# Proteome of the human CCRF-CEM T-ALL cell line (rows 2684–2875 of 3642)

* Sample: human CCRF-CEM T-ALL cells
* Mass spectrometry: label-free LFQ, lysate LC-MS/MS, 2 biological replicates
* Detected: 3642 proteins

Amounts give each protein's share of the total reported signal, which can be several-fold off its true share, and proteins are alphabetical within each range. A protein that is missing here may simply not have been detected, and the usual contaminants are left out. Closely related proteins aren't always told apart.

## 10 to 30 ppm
* AAMDC Mth938 domain-containing protein [Q9H7C9]
* ABRAXAS2 BRISC complex subunit Abraxas 2 [Q15018]
* ACAA2 3-ketoacyl-CoA thiolase, mitochondrial [P42765]
* ACOT13 Acyl-coenzyme A thioesterase 13 [Q9NPJ3]
* ADA2 Adenosine deaminase 2 [Q9NZK5]
* ANKMY2 Ankyrin repeat and MYND domain-containing protein 2 [Q8IV38]
* ANKRD28 Serine/threonine-protein phosphatase 6 regulatory ankyrin repeat subunit A [O15084]
* ARHGAP17 Rho GTPase-activating protein 17 [Q68EM7]
* ARRB2 Beta-arrestin-2 [P32121]
* ATRX Transcriptional regulator ATRX [P46100]
* AURKA Aurora kinase A [O14965]
* BABAM1 BRISC and BRCA1-A complex member 1 [Q9NWV8]
* BABAM2 BRISC and BRCA1-A complex member 2 [Q9NXR7]
* BCKDHB 2-oxoisovalerate dehydrogenase subunit beta, mitochondrial [P21953]
* BPNT2 Golgi-resident adenosine 3',5'-bisphosphate 3'-phosphatase [Q9NX62]
* BPTF Nucleosome-remodeling factor subunit BPTF [Q12830]
* BUB1 Mitotic checkpoint serine/threonine-protein kinase BUB1 [O43683]
* BUD13 BUD13 homolog [Q9BRD0]
* CDC123 Translation initiation factor eIF2 assembly protein [O75794]
* CDCA2 Cell division cycle-associated protein 2 [Q69YH5]
* CDK12 Cyclin-dependent kinase 12 [Q9NYV4]
* CDS2 Phosphatidate cytidylyltransferase 2 [O95674]
* CETN2/CETN1 Centrin-2 [P41208]
* CHCHD5 Coiled-coil-helix-coiled-coil-helix domain-containing protein 5 [Q9BSY4]
* CMC2 COX assembly mitochondrial protein 2 homolog [Q9NRP2]
* CNOT10 CCR4-NOT transcription complex subunit 10 [Q9H9A5]
* CREB1/CREM Cyclic AMP-responsive element-binding protein 1 [P16220]
* CRTAP Cartilage-associated protein [O75718]
* CTNNA1/CTNNA2/CTNNA3 Catenin alpha-1 [P35221]
* CTPS2 CTP synthase 2 [Q9NRF8]
* CUL4B Cullin-4B [Q13620]
* CUX1 Homeobox protein cut-like 1 [P39880]
* CWC15 Spliceosome-associated protein CWC15 homolog [Q9P013]
* DBT Lipoamide acyltransferase component of branched-chain alpha-keto acid dehydrogenase complex, mitochondrial [P11182]
* DCAF7 DDB1- and CUL4-associated factor 7 [P61962]
* DDX52 Probable ATP-dependent RNA helicase DDX52 [Q9Y2R4]
* DERL1 Derlin-1 [Q9BUN8]
* DHODH Dihydroorotate dehydrogenase (quinone), mitochondrial [Q02127]
* DHRS4/DHRS4L1 Dehydrogenase/reductase SDR family member 4 [Q9BTZ2]
* DIP2B/DIP2A Disco-interacting protein 2 homolog B [Q9P265]
* DMAP1 DNA methyltransferase 1-associated protein 1 [Q9NPF5]
* DNAJB12 DnaJ homolog subfamily B member 12 [Q9NXW2]
* DNAJC11 DnaJ homolog subfamily C member 11 [Q9NVH1]
* DPP9 Dipeptidyl peptidase 9 [Q86TI2]
* EIPR1 EARP and GARP complex-interacting protein 1 [Q53HC9]
* ERBIN/LRRC7 Erbin [Q96RT1]
* EXOC8 Exocyst complex component 8 [Q8IYI6]
* FAF2 FAS-associated factor 2 [Q96CS3]
* FAHD2A Oxaloacetate tautomerase FAHD2A, mitochondrial [Q96GK7]
* FAM107B Protein FAM107B [Q9H098]
* FASTKD5 FAST kinase domain-containing protein 5, mitochondrial [Q7L8L6]
* FRYL Protein furry homolog-like [O94915]
* GALNT6 Polypeptide N-acetylgalactosaminyltransferase 6 [Q8NCL4]
* GMPPA Mannose-1-phosphate guanylyltransferase regulatory subunit alpha [Q96IJ6]
* GNE Bifunctional UDP-N-acetylglucosamine 2-epimerase/N-acetylmannosamine kinase [Q9Y223]
* GPD2 Glycerol-3-phosphate dehydrogenase, mitochondrial [P43304]
* GYG1 Glycogenin-1 [P46976]
* GYS1 Glycogen [starch] synthase, muscle [P13807]
* HCCS Holocytochrome c-type synthase [P53701]
* HECTD1 E3 ubiquitin-protein ligase HECTD1 [Q9ULT8]
* HIBADH 3-hydroxyisobutyrate dehydrogenase, mitochondrial [P31937]
* HSD17B8 (3R)-3-hydroxyacyl-CoA dehydrogenase [Q92506]
* IKBKG NF-kappa-B essential modulator [Q9Y6K9]
* INTS7 Integrator complex subunit 7 [Q9NVH2]
* KDM2A Lysine-specific demethylase 2A [Q9Y2K7]
* KIAA1143 Uncharacterized protein KIAA1143 [Q96AT1]
* KLC2 Kinesin light chain 2 [Q9H0B6]
* KRAS GTPase KRas [P01116]
* LAMTOR3 Ragulator complex protein LAMTOR3 [Q9UHA4]
* LDAH Lipid droplet-associated hydrolase [Q9H6V9]
* LGMN Legumain [Q99538]
* LIN28B Protein lin-28 homolog B [Q6ZN17]
* LPCAT1 Lysophosphatidylcholine acyltransferase 1 [Q8NF37]
* LSG1 Large subunit GTPase 1 homolog [Q9H089]
* MAN2B1 Lysosomal alpha-mannosidase [O00754]
* MARCKS Myristoylated alanine-rich C-kinase substrate [P29966]
* MAX Protein max [P61244]
* MAZ Myc-associated zinc finger protein [P56270]
* MCAT Malonyl-CoA-acyl carrier protein transacylase, mitochondrial [Q8IVS2]
* MED15 Mediator of RNA polymerase II transcription subunit 15 [Q96RN5]
* METTL16 RNA N(6)-adenosine-methyltransferase METTL16 [Q86W50]
* METTL3 N(6)-adenosine-methyltransferase catalytic subunit METTL3 [Q86U44]
* MIA3 Transport and Golgi organization protein 1 homolog [Q5JRA6]
* MMTAG2 Multiple myeloma tumor-associated protein 2 [Q9BU76]
* MORC3 MORC family CW-type zinc finger protein 3 [Q14149]
* MRPL38 Large ribosomal subunit protein mL38 [Q96DV4]
* MRPL45 Large ribosomal subunit protein mL45 [Q9BRJ2]
* MRPL48 Large ribosomal subunit protein mL48 [Q96GC5]
* MTPAP Poly(A) RNA polymerase, mitochondrial [Q9NVV4]
* MTX1 Metaxin-1 [Q13505]
* MYO9B Unconventional myosin-IXb [Q13459]
* NACC1 Nucleus accumbens-associated protein 1 [Q96RE7]
* NCAPG2 Condensin-2 complex subunit G2 [Q86XI2]
* NCAPH2 Condensin-2 complex subunit H2 [Q6IBW4]
* NCSTN Nicastrin [Q92542]
* NDC1 Nucleoporin NDC1 [Q9BTX1]
* NELFB Negative elongation factor B [Q8WX92]
* NFATC2 Nuclear factor of activated T-cells, cytoplasmic 2 [Q13469]
* NFS1 Cysteine desulfurase [Q9Y697]
* NFU1 NFU1 iron-sulfur cluster scaffold homolog, mitochondrial [Q9UMS0]
* NGDN Neuroguidin [Q8NEJ9]
* NIPBL Nipped-B-like protein [Q6KC79]
* NOC3L Nucleolar complex protein 3 homolog [Q8WTT2]
* NOC4L Nucleolar complex protein 4 homolog [Q9BVI4]
* NOP16 Nucleolar protein 16 [Q9Y3C1]
* NOP53 Ribosome biogenesis protein NOP53 [Q9NZM5]
* NSA2 Ribosome biogenesis protein NSA2 homolog [O95478]
* NSUN5/NSUN5P2/NSUN5P1 28S rRNA (cytosine-C(5))-methyltransferase [Q96P11]
* NVL Nuclear valosin-containing protein-like [O15381]
* ORC3 Origin recognition complex subunit 3 [Q9UBD5]
* PAK1IP1 p21-activated protein kinase-interacting protein 1 [Q9NWT1]
* PAXX Protein PAXX [Q9BUH6]
* PDHX Pyruvate dehydrogenase protein X component, mitochondrial [O00330]
* POLE4 DNA polymerase epsilon subunit 4 [Q9NR33]
* POLR1B DNA-directed RNA polymerase I subunit RPA2 [Q9H9Y6]
* POLR1D DNA-directed RNA polymerases I and III subunit RPAC2 [P0DPB6]
* POLRMT DNA-directed RNA polymerase, mitochondrial [O00411]
* POP1 Ribonucleases P/MRP protein subunit POP1 [Q99575]
* PPP1R10 Serine/threonine-protein phosphatase 1 regulatory subunit 10 [Q96QC0]
* PPP1R2/PPP1R2B Protein phosphatase inhibitor 2 [P41236]
* PPWD1 Peptidylprolyl isomerase domain and WD repeat-containing protein 1 [Q96BP3]
* PREB Guanine nucleotide-exchange factor SEC12 [Q9HCU5]
* PRKAB1 5'-AMP-activated protein kinase subunit beta-1 [Q9Y478]
* PRNP Major prion protein [P04156]
* PSMG3 Proteasome assembly chaperone 3 [Q9BT73]
* PSMG4 Proteasome assembly chaperone 4 [Q5JS54]
* QNG1 Queuosine 5'-phosphate N-glycosylase/hydrolase [Q5T6V5]
* RAB5A Ras-related protein Rab-5A [P20339]
* RABGAP1/RABGAP1L Rab GTPase-activating protein 1 [Q9Y3P9]
* RACGAP1 Rac GTPase-activating protein 1 [Q9H0H5]
* RBBP6 E3 ubiquitin-protein ligase RBBP6 [Q7Z6E9]
* RBM19 Probable RNA-binding protein 19 [Q9Y4C8]
* RBM7 RNA-binding protein 7 [Q9Y580]
* RBMS1/RBMS3 RNA-binding motif, single-stranded-interacting protein 1 [P29558]
* REXO2 Oligoribonuclease, mitochondrial [Q9Y3B8]
* RIOK1 Serine/threonine-protein kinase RIO1 [Q9BRS2]
* RIOX2 Ribosomal oxygenase 2 [Q8IUF8]
* RMND5A E3 ubiquitin-protein transferase RMND5A [Q9H871]
* RNF214 RING finger protein 214 [Q8ND24]
* RRP8 Ribosomal RNA-processing protein 8 [O43159]
* RSBN1L Lysine-specific demethylase RSBN1L [Q6PCB5]
* SCAF11 Protein SCAF11 [Q99590]
* SCML2 Sex comb on midleg-like protein 2 [Q9UQR0]
* SCO1 Protein SCO1 homolog, mitochondrial [O75880]
* SDCBP Syntenin-1 [O00560]
* SFSWAP Splicing factor, suppressor of white-apricot homolog [Q12872]
* SGPL1 Sphingosine-1-phosphate lyase 1 [O95470]
* SHC1/SHC2 SHC-transforming protein 1 [P29353]
* SLC30A7 Zinc transporter 7 [Q8NEW0]
* SLC38A5 Sodium-coupled neutral amino acid transporter 5 [Q8WUX1]
* SMAP1 Stromal membrane-associated protein 1 [Q8IYB5]
* SMYD5 Protein-lysine N-trimethyltransferase SMYD5 [Q6GMV2]
* SRR Serine racemase [Q9GZT4]
* SSNA1 Microtubule nucleation factor SSNA1 [O43805]
* STIM1/STIM2 Stromal interaction molecule 1 [Q13586]
* STK10 Serine/threonine-protein kinase 10 [O94804]
* STK17B Serine/threonine-protein kinase 17B [O94768]
* STRN3 Striatin-3 [Q13033]
* STRN4 Striatin-4 [Q9NRL3]
* SUGP1 SURP and G-patch domain-containing protein 1 [Q8IWZ8]
* SUPV3L1 ATP-dependent RNA helicase SUPV3L1, mitochondrial [Q8IYB8]
* TAF10 Transcription initiation factor TFIID subunit 10 [Q12962]
* TAF5 Transcription initiation factor TFIID subunit 5 [Q15542]
* TAF9 Transcription initiation factor TFIID subunit 9 [Q16594]
* TBC1D4 TBC1 domain family member 4 [O60343]
* THAP11 THAP domain-containing protein 11 [Q96EK4]
* TLK1 Serine/threonine-protein kinase tousled-like 1 [Q9UKI8]
* TMA7 Translation machinery-associated protein 7 [Q9Y2S6]
* TMEM209 Transmembrane protein 209 [Q96SK2]
* TMEM214 Transmembrane protein 214 [Q6NUQ4]
* TNFAIP8 Tumor necrosis factor alpha-induced protein 8 [O95379]
* TOMM5 Mitochondrial import receptor subunit TOM5 homolog [Q8N4H5]
* TRIM65 E3 ubiquitin-protein ligase TRIM65 [Q6PJ69]
* TSG101 Tumor susceptibility gene 101 protein [Q99816]
* UBE2Z Ubiquitin-conjugating enzyme E2 Z [Q9H832]
* UBE4A Ubiquitin conjugation factor E4 A [Q14139]
* UBL4A Ubiquitin-like protein 4A [P11441]
* URB2 Unhealthy ribosome biogenesis protein 2 homolog [Q14146]
* USP19 Ubiquitin carboxyl-terminal hydrolase 19 [O94966]
* USP22/USP27X/USP51 Ubiquitin carboxyl-terminal hydrolase 22 [Q9UPT9]
* USP24 Ubiquitin carboxyl-terminal hydrolase 24 [Q9UPU5]
* VAMP7 Vesicle-associated membrane protein 7 [P51809]
* WAC WW domain-containing adapter protein with coiled-coil [Q9BTA9]
* WASHC2A/WASHC2C WASH complex subunit 2A [Q641Q2]
* WDR46 WD repeat-containing protein 46 [O15213]
* WRAP53 Telomerase Cajal body protein 1 [Q9BUR4]
* XRCC4 DNA repair protein XRCC4 [Q13426]
* YJU2 Splicing factor YJU2 [Q9BW85]
* ZC3H8 Zinc finger CCCH domain-containing protein 8 [Q8N5P1]
* ZFP91 E3 ubiquitin-protein ligase ZFP91 [Q96JP5]
* ZFPL1 Zinc finger protein-like 1 [O95159]
* ZMYND8 MYND-type zinc finger-containing chromatin reader ZMYND8 [Q9ULU4]